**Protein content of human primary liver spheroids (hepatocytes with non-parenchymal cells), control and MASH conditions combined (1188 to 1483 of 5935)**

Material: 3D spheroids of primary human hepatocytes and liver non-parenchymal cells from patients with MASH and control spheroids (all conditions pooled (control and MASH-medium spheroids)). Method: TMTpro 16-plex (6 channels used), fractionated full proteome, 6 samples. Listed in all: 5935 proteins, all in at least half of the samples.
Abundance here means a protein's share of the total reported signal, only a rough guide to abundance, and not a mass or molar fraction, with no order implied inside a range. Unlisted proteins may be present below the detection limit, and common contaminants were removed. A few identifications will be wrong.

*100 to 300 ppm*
- A2M, Alpha-2-macroglobulin [P01023]
- AARS2, Alanine--tRNA ligase, mitochondrial [Q5JTZ9]
- ABCC2, ATP-binding cassette sub-family C member 2 [Q92887]
- ABCD1, ATP-binding cassette sub-family D member 1 [P33897]
- ABCE1, ATP-binding cassette sub-family E member 1 [P61221]
- ABCF1, ATP-binding cassette sub-family F member 1 [Q8NE71]
- ABI1, Abl interactor 1 [Q8IZP0]
- ACOX3, Peroxisomal acyl-coenzyme A oxidase 3 [O15254]
- ACTR1A, Alpha-centractin [P61163]
- ADRM1, Proteasomal ubiquitin receptor ADRM1 [Q16186]
- AEBP1, Adipocyte enhancer-binding protein 1 [Q8IUX7]
- AIMP1, Aminoacyl tRNA synthase complex-interacting multifunctional protein 1 [Q12904]
- AKAP12, A-kinase anchor protein 12 [Q02952]
- AKAP9, A-kinase anchor protein 9 [Q99996]
- ALAD, Delta-aminolevulinic acid dehydratase [P13716]
- AMT, Aminomethyltransferase, mitochondrial [P48728]
- ANGPTL3, Angiopoietin-related protein 3 [Q9Y5C1]
- ANKFY1, Rabankyrin-5 [Q9P2R3]
- ANO10, Anoctamin-10 [Q9NW15]
- AP1M1, AP-1 complex subunit mu-1 [Q9BXS5]
- APOA5, Apolipoprotein A-V [Q6Q788]
- APOM, Apolipoprotein M [O95445]
- APOOL, MICOS complex subunit MIC27 [Q6UXV4]
- ARF4, ADP-ribosylation factor 4 [P18085]
- ARF6, ADP-ribosylation factor 6 [P62330]
- ARFGAP3, ADP-ribosylation factor GTPase-activating protein 3 [Q9NP61]
- ARFGEF2, Brefeldin A-inhibited guanine nucleotide-exchange protein 2 [Q9Y6D5]
- ARL8B, ADP-ribosylation factor-like protein 8B [Q9NVJ2]
- ART4, Ecto-ADP-ribosyltransferase 4 [Q93070]
- ASAH1, Acid ceramidase [Q13510]
- ASGR2, Asialoglycoprotein receptor 2 [P07307]
- ATP6V1C1, V-type proton ATPase subunit C 1 [P21283]
- BANF1, Barrier-to-autointegration factor [O75531]
- BDH2, Dehydrogenase/reductase SDR family member 6 [Q9BUT1]
- BPNT1, 3'(2'),5'-bisphosphate nucleotidase 1 [O95861]
- BSG, Basigin [P35613]
- C1S, Complement C1s subcomponent [P09871]
- CAMK2D, Calcium/calmodulin-dependent protein kinase type II subunit delta [Q13557]
- CAPNS1, Calpain small subunit 1 [P04632]
- CAPRIN1, Caprin-1 [Q14444]
- CARS1, Cysteine--tRNA ligase, cytoplasmic [P49589]
- CD2AP, CD2-associated protein [Q9Y5K6]
- CD9, CD9 antigen [P21926]
- CDO1, Cysteine dioxygenase type 1 [Q16878]
- CFL2, Cofilin-2 [Q9Y281]
- CGNL1, Cingulin-like protein 1 [Q0VF96]
- CISD2, CDGSH iron-sulfur domain-containing protein 2 [Q8N5K1]
- CLINT1, Clathrin interactor 1 [Q14677]
- CLTA, Clathrin light chain A [P09496]
- CNOT1, CCR4-NOT transcription complex subunit 1 [A5YKK6]
- COL18A1, Collagen alpha-1(XVIII) chain [P39060]
- COMTD1, Catechol O-methyltransferase domain-containing protein 1 [Q86VU5]
- COQ9, Ubiquinone biosynthesis protein COQ9, mitochondrial [O75208]
- COTL1, Coactosin-like protein [Q14019]
- COX6B1, Cytochrome c oxidase subunit 6B1 [P14854]
- CSE1L, Exportin-2 [P55060]
- CTH, Cystathionine gamma-lyase [P32929]
- CTSZ, Cathepsin Z [Q9UBR2]
- CUL4A, Cullin-4A [Q13619]
- CYBC1, Cytochrome b-245 chaperone 1 [Q9BQA9]
- CYP20A1, Cytochrome P450 20A1 [Q6UW02]
- DAP, Death-associated protein 1 [P51397]
- DDX39B, Spliceosome RNA helicase DDX39B [Q13838]
- DIABLO, Diablo IAP-binding mitochondrial protein [Q9NR28]
- DMGDH, Dimethylglycine dehydrogenase, mitochondrial [Q9UI17]
- DNAJA3, DnaJ homolog subfamily A member 3, mitochondrial [Q96EY1]
- DNAJB1, DnaJ homolog subfamily B member 1 [P25685]
- DNAJC7, DnaJ homolog subfamily C member 7 [Q99615]
- DPYSL3, Dihydropyrimidinase-related protein 3 [Q14195]
- DSG2, Desmoglein-2 [Q14126]
- DST, Dystonin [Q03001]
- DSTN, Destrin [P60981]
- DYNC1LI1, Cytoplasmic dynein 1 light intermediate chain 1 [Q9Y6G9]
- EARS2, Nondiscriminating glutamyl-tRNA synthetase EARS2, mitochondrial [Q5JPH6]
- ECHDC1, Ethylmalonyl-CoA decarboxylase [Q9NTX5]
- EDF1, Endothelial differentiation-related factor 1 [O60869]
- EHD1, EH domain-containing protein 1 [Q9H4M9]
- EHD2, EH domain-containing protein 2 [Q9NZN4]
- EIF3D, Eukaryotic translation initiation factor 3 subunit D [O15371]
- EIF3E, Eukaryotic translation initiation factor 3 subunit E [P60228]
- EIF3F, Eukaryotic translation initiation factor 3 subunit F [O00303]
- EIF3G, Eukaryotic translation initiation factor 3 subunit G [O75821]
- EIF3J, Eukaryotic translation initiation factor 3 subunit J [O75822]
- EIF4G2, Eukaryotic translation initiation factor 4 gamma 2 [P78344]
- ELOB, Elongin-B [Q15370]
- EMD, Emerin [P50402]
- EPS15L1, Epidermal growth factor receptor substrate 15-like 1 [Q9UBC2]
- ESYT2, Extended synaptotagmin-2 [A0FGR8]
- F13A1, Coagulation factor XIII A chain [P00488]
- F9, Coagulation factor IX [P00740]
- FAF2, FAS-associated factor 2 [Q96CS3]
- FAH, Fumarylacetoacetase [P16930]
- FAM114A1, Protein NOXP20 [Q8IWE2]
- FARP1, FERM, ARHGEF and pleckstrin domain-containing protein 1 [Q9Y4F1]
- FDX1, Adrenodoxin, mitochondrial [P10109]
- FHL2, Four and a half LIM domains protein 2 [Q14192]
- FKBP10, Peptidyl-prolyl cis-trans isomerase FKBP10 [Q96AY3]
- FKBP4, Peptidyl-prolyl cis-trans isomerase FKBP4 [Q02790]
- FKBP9, Peptidyl-prolyl cis-trans isomerase FKBP9 [O95302]
- FSCN1, Fascin [Q16658]
- FUBP1, Far upstream element-binding protein 1 [Q96AE4]
- FUBP3, Far upstream element-binding protein 3 [Q96I24]
- FXR1, RNA-binding protein FXR1 [P51114]
- GAA, Lysosomal alpha-glucosidase [P10253]
- GAK, Cyclin-G-associated kinase [O14976]
- GALM, Galactose mutarotase [Q96C23]
- GBA1, Lysosomal acid glucosylceramidase [P04062]
- GBP2, Guanylate-binding protein 2 [P32456]
- GCLM, Glutamate--cysteine ligase regulatory subunit [P48507]
- GHITM, Growth hormone-inducible transmembrane protein [Q9H3K2]
- GK/GK3, Glycerol kinase [P32189]
- GLB1, Beta-galactosidase [P16278]
- GLG1, Golgi apparatus protein 1 [Q92896]
- GLUL, Glutamine synthetase [P15104]
- GMPPA, Mannose-1-phosphate guanylyltransferase regulatory subunit alpha [Q96IJ6]
- GMPS, GMP synthase [glutamine-hydrolyzing] [P49915]
- GNAS, Guanine nucleotide-binding protein G(s) subunit alpha isoforms XLas [Q5JWF2]
- GNE, Bifunctional UDP-N-acetylglucosamine 2-epimerase/N-acetylmannosamine kinase [Q9Y223]
- GOLGA2, Golgin subfamily A member 2 [Q08379]
- GOLGA3, Golgin subfamily A member 3 [Q08378]
- GOLGA4, Golgin subfamily A member 4 [Q13439]
- GPAM, Glycerol-3-phosphate acyltransferase 1, mitochondrial [Q9HCL2]
- GTF2I, General transcription factor II-I [P78347]
- GYS2, Glycogen [starch] synthase, liver [P54840]
- H1-5, Histone H1.5 [P16401]
- HABP2, Factor VII-activating protease [Q14520]
- HAO2, 2-Hydroxyacid oxidase 2 [Q9NYQ3]
- HDHD5, Haloacid dehalogenase-like hydrolase domain-containing 5 [Q9BXW7]
- HEBP1, Heme-binding protein 1 [Q9NRV9]
- HECTD1, E3 ubiquitin-protein ligase HECTD1 [Q9ULT8]
- HGS, Hepatocyte growth factor-regulated tyrosine kinase substrate [O14964]
- HIBADH, 3-hydroxyisobutyrate dehydrogenase, mitochondrial [P31937]
- HMGB1/HMGB1P1, High mobility group protein B1 [P09429]
- HMOX2, Heme oxygenase 2 [P30519]
- HNRNPF, Heterogeneous nuclear ribonucleoprotein F [P52597]
- HNRNPUL1, Heterogeneous nuclear ribonucleoprotein U-like protein 1 [Q9BUJ2]
- HOGA1, 4-hydroxy-2-oxoglutarate aldolase, mitochondrial [Q86XE5]
- IDE, Insulin-degrading enzyme [P14735]
- INF2, Inverted formin-2 [Q27J81]
- ITIH4, Inter-alpha-trypsin inhibitor heavy chain H4 [Q14624]
- KPNA3, Importin subunit alpha-4 [O00505]
- KYNU, Kynureninase [Q16719]
- LAD1, Ladinin-1 [O00515]
- LAMB1, Laminin subunit beta-1 [P07942]
- LGALS3BP, Galectin-3-binding protein [Q08380]
- LIMA1, LIM domain and actin-binding protein 1 [Q9UHB6]
- LPCAT3, Lysophospholipid acyltransferase 5 [Q6P1A2]
- LRBA, Lipopolysaccharide-responsive and beige-like anchor protein [P50851]
- LRRC47, Leucine-rich repeat-containing protein 47 [Q8N1G4]
- LTBP2, Latent-transforming growth factor beta-binding protein 2 [Q14767]
- MACROH2A1, Core histone macro-H2A.1 [O75367]
- MAIP1, m-AAA protease-interacting protein 1, mitochondrial [Q8WWC4]
- MAPRE2, Microtubule-associated protein RP/EB family member 2 [Q15555]
- MARCKS, Myristoylated alanine-rich C-kinase substrate [P29966]
- MCUR1, Mitochondrial calcium uniporter regulator 1 [Q96AQ8]
- ME2, NAD-dependent malic enzyme, mitochondrial [P23368]
- MGAT1, Alpha-1,3-mannosyl-glycoprotein 2-beta-N-acetylglucosaminyltransferase [P26572]
- MGST3, Glutathione S-transferase 3, mitochondrial [O14880]
- MICOS13, MICOS complex subunit MIC13 [Q5XKP0]
- MRPL22, Large ribosomal subunit protein uL22m [Q9NWU5]
- MTCH1, Mitochondrial carrier homolog 1 [Q9NZJ7]
- MTHFS, 5-formyltetrahydrofolate cyclo-ligase [P49914]
- NAA15, N-alpha-acetyltransferase 15, NatA auxiliary subunit [Q9BXJ9]
- NACA, Nascent polypeptide-associated complex subunit alpha [Q13765]
- NDUFA6, NADH dehydrogenase [ubiquinone] 1 alpha subcomplex subunit 6 [P56556]
- NID1, Nidogen-1 [P14543]
- NID2, Nidogen-2 [Q14112]
- NIPSNAP3A, Protein NipSnap homolog 3A [Q9UFN0]
- NME1, Nucleoside diphosphate kinase A [P15531]
- NOP56, Nucleolar protein 56 [O00567]
- NPLOC4, Nuclear protein localization protein 4 homolog [Q8TAT6]
- NQO1, NAD(P)H dehydrogenase [quinone] 1 [P15559]
- NUDT5, ADP-sugar pyrophosphatase [Q9UKK9]
- NUP205, Nuclear pore complex protein Nup205 [Q92621]
- OGDHL, 2-oxoglutarate dehydrogenase-like, mitochondrial [Q9ULD0]
- OPTN, Optineurin [Q96CV9]
- OTUB1, Ubiquitin thioesterase OTUB1 [Q96FW1]
- P4HA1, Prolyl 4-hydroxylase subunit alpha-1 [P13674]
- P4HA2, Prolyl 4-hydroxylase subunit alpha-2 [O15460]
- PAK2, Serine/threonine-protein kinase PAK 2 [Q13177]
- PALM2AKAP2, PALM2-AKAP2 fusion protein [Q9Y2D5]
- PARP1, Poly [ADP-ribose] polymerase 1 [P09874]
- PARP4, Protein mono-ADP-ribosyltransferase PARP4 [Q9UKK3]
- PCBP2, Poly(rC)-binding protein 2 [Q15366]
- PEX14, Peroxisomal membrane protein PEX14 [O75381]
- PGRMC2, Membrane-associated progesterone receptor component 2 [O15173]
- PIK3AP1, Phosphoinositide 3-kinase adapter protein 1 [Q6ZUJ8]
- PLOD2, Procollagen-lysine,2-oxoglutarate 5-dioxygenase 2 [O00469]
- PNN, Pinin [Q9H307]
- PNPLA6, Patatin-like phospholipase domain-containing protein 6 [Q8IY17]
- PPCS, Phosphopantothenate--cysteine ligase [Q9HAB8]
- PPIF, Peptidyl-prolyl cis-trans isomerase F, mitochondrial [P30405]
- PPP1CB, Serine/threonine-protein phosphatase PP1-beta catalytic subunit [P62140]
- PRKACA, cAMP-dependent protein kinase catalytic subunit alpha [P17612]
- PRKCA, Protein kinase C alpha type [P17252]
- PRPF19, Pre-mRNA-processing factor 19 [Q9UMS4]
- PRPF6, Pre-mRNA-processing factor 6 [O94906]
- PRXL2A, Peroxiredoxin-like 2A [Q9BRX8]
- PSMB3, Proteasome subunit beta type-3 [P49720]
- PSMB6, Proteasome subunit beta type-6 [P28072]
- PSME2, Proteasome activator complex subunit 2 [Q9UL46]
- PTBP1, Polypyrimidine tract-binding protein 1 [P26599]
- PTGES2, Prostaglandin E synthase 2 [Q9H7Z7]
- PTGES3, Prostaglandin E synthase 3 [Q15185]
- PTGFRN, Prostaglandin F2 receptor negative regulator [Q9P2B2]
- PTPN1, Tyrosine-protein phosphatase non-receptor type 1 [P18031]
- PTPN11, Tyrosine-protein phosphatase non-receptor type 11 [Q06124]
- PYM1, Partner of Y14 and mago [Q9BRP8]
- RAB18, Ras-related protein Rab-18 [Q9NP72]
- RAB1A, Ras-related protein Rab-1A [P62820]
- RAB32, Ras-related protein Rab-32 [Q13637]
- RAB43, Ras-related protein Rab-43 [Q86YS6]
- RAB5A, Ras-related protein Rab-5A [P20339]
- RBM14, RNA-binding protein 14 [Q96PK6]
- RBM5, RNA-binding protein 5 [P52756]
- REEP5, Receptor expression-enhancing protein 5 [Q00765]
- RELA, Transcription factor p65 [Q04206]
- RGN, Regucalcin [Q15493]
- RHEB, GTP-binding protein Rheb [Q15382]
- RMDN2, Regulator of microtubule dynamics protein 2 [Q96LZ7]
- RNPEP, Aminopeptidase B [Q9H4A4]
- RPL21, Large ribosomal subunit protein eL21 [P46778]
- RPL29, Large ribosomal subunit protein eL29 [P47914]
- RPL36, Large ribosomal subunit protein eL36 [Q9Y3U8]
- RPS15A, Small ribosomal subunit protein uS8 [P62244]
- RPS21, Small ribosomal subunit protein eS21 [P63220]
- RPS6KA3, Ribosomal protein S6 kinase alpha-3 [P51812]
- RTCA, RNA 3'-terminal phosphate cyclase [O00442]
- RUVBL2, RuvB-like 2 [Q9Y230]
- S100A4, Protein S100-A4 [P26447]
- SAA1, Serum amyloid A-1 protein [P0DJI8]
- SAA4, Serum amyloid A-4 protein [P35542]
- SAFB, Scaffold attachment factor B1 [Q15424]
- SAR1A, Small COPII coat GTPase SAR1A [Q9NR31]
- SAR1B, Small COPII coat GTPase SAR1B [Q9Y6B6]
- SARNP, SAP domain-containing ribonucleoprotein [P82979]
- SAT2, Thialysine N-epsilon-acetyltransferase [Q96F10]
- SBDS, Ribosome maturation protein SBDS [Q9Y3A5]
- SDF2L1, Stromal cell-derived factor 2-like protein 1 [Q9HCN8]
- SEC11A, Signal peptidase complex catalytic subunit SEC11A [P67812]
- SEC14L2, SEC14-like protein 2 [O76054]
- SELENOO, Protein adenylyltransferase SelO, mitochondrial [Q9BVL4]
- SERPINB8, Serpin B8 [P50452]
- SERPINE2, Glia-derived nexin [P07093]
- SERPING1, Plasma protease C1 inhibitor [P05155]
- SH3BGRL3, SH3 domain-binding glutamic acid-rich-like protein 3 [Q9H299]
- SH3GLB1, Endophilin-B1 [Q9Y371]
- SLC12A4, Solute carrier family 12 member 4 [Q9UP95]
- SLC25A6, ADP/ATP translocase 3 [P12236]
- SLC37A4, Glucose-6-phosphate exchanger SLC37A4 [O43826]
- SLIRP, SRA stem-loop-interacting RNA-binding protein, mitochondrial [Q9GZT3]
- SMARCC2, SWI/SNF complex subunit SMARCC2 [Q8TAQ2]
- SMC3, Structural maintenance of chromosomes protein 3 [Q9UQE7]
- SNRNP70, U1 small nuclear ribonucleoprotein 70 kDa [P08621]
- SNRPG/SNRPGP15, Small nuclear ribonucleoprotein G [P62308]
- SPAG9, C-Jun-amino-terminal kinase-interacting protein 4 [O60271]
- SPATS2L, SPATS2-like protein [Q9NUQ6]
- SPCS3, Signal peptidase complex subunit 3 [P61009]
- SRI, Sorcin [P30626]
- SRP54, Signal recognition particle subunit SRP54 [P61011]
- SRP72, Signal recognition particle subunit SRP72 [O76094]
- SRRT, Serrate RNA effector molecule homolog [Q9BXP5]
- SRSF3, Serine/arginine-rich splicing factor 3 [P84103]
- SSR4, Translocon-associated protein subunit delta [P51571]
- STAU1, Double-stranded RNA-binding protein Staufen homolog 1 [O95793]
- SUOX, Sulfite oxidase, mitochondrial [P51687]
- SWAP70, Switch-associated protein 70 [Q9UH65]
- SYVN1, E3 ubiquitin-protein ligase synoviolin [Q86TM6]
- TACO1, Translational activator of cytochrome c oxidase 1 [Q9BSH4]
- TAF15, TATA-binding protein-associated factor 2N [Q92804]
- TARS2, Threonine--tRNA ligase, mitochondrial [Q9BW92]
- TDO2, Tryptophan 2,3-dioxygenase [P48775]
- TES, Testin [Q9UGI8]
- TFRC, Transferrin receptor protein 1 [P02786]
- THNSL1, Threonine synthase-like 1 [Q8IYQ7]
- THOP1, Thimet oligopeptidase [P52888]
- TMED4, Transmembrane emp24 domain-containing protein 4 [Q7Z7H5]
- TMEM214, Transmembrane protein 214 [Q6NUQ4]
- TOLLIP, Toll-interacting protein [Q9H0E2]
- TOMM40, Mitochondrial import receptor subunit TOM40 homolog [O96008]
- TOR1AIP2, Torsin-1A-interacting protein 2 [Q8NFQ8]
- TPM3, Tropomyosin alpha-3 chain [P06753]
- TRIM28, Transcription intermediary factor 1-beta [Q13263]
- TRMT10C, tRNA methyltransferase 10 homolog C [Q7L0Y3]
- TSPO, Translocator protein [P30536]
- TXNL1, Thioredoxin-like protein 1 [O43396]
- UBA6, Ubiquitin-like modifier-activating enzyme 6 [A0AVT1]
- UBE2V2, Ubiquitin-conjugating enzyme E2 variant 2 [Q15819]
- VBP1, Prefoldin subunit 3 [P61758]
- VPS29, Vacuolar protein sorting-associated protein 29 [Q9UBQ0]
- VPS4B, Vacuolar protein sorting-associated protein 4B [O75351]
- XPO1, Exportin-1 [O14980]
- YBX1, Y-box-binding protein 1 [P67809]
- YWHAQ, 14-3-3 protein theta [P27348]
- ZC3HAV1, Zinc finger CCCH-type antiviral protein 1 [Q7Z2W4]
- ZMPSTE24, CAAX prenyl protease 1 homolog [O75844]